## ylbA – Uncharacterized protein YlbA in Bacillus subtilis

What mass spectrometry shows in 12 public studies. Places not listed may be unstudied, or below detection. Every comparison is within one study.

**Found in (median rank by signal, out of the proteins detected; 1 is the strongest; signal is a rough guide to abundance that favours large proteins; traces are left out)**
- spores and germinating cells	rank 370 of 1500 (1 study)
- cultured cells	rank 520 of 1700 (6 studies, 420 to 780)
- spores	rank 610 of 1500 (2 studies, 360 to 860)
- pellicle biofilm	rank 830 of 2500 (1 study)

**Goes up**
- 1 mM diamide for 1 h vs untreated control, in cytosolic proteins of Bacillus subtilis 168 trp+ grown in Belitsky minimal medium: 2x (n=3)
- 3% ethanol (60 min) vs untreated, in Bacillus subtilis PY79 wild-type cells: 3x (n=3)
- 3% ethanol (60 min) vs untreated, in stressosome deletion strain, in Bacillus subtilis PY79 cells with clean deletion of rsbRA-rsbS and all other stressosome components: 3.6x (n=3)
- 3% ethanol (60 min) vs untreated, in rsbRA/rsbS stop-codon strain, in Bacillus subtilis PY79 cells with stop codons in rsbRA and rsbS and deletion of other stressosome components: 3.8x (n=3)
- transition phase vs late exponential phase, wild type, in Bacillus subtilis 168 cells grown in LB: 4.6x (n=4)
- transition phase vs late exponential phase, ymcA deletion, in Bacillus subtilis 168 cells grown in LB: 2.3x (n=4)
- transition phase vs late exponential phase, (p)ppGpp0 mutant, in Bacillus subtilis 168 cells grown in LB: 2.2x (n=4)
- 20 h vs 8 h of biofilm growth, in pellicle biofilm of Bacillus subtilis NCIB 3610: 2.2x (n=3)
- 32 h vs 8 h of biofilm growth, in pellicle biofilm of Bacillus subtilis NCIB 3610: 2.1x (n=3)

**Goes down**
- ymcA deletion vs wild type, late exponential phase, in Bacillus subtilis 168 cells grown in LB: 1.7x (n=4)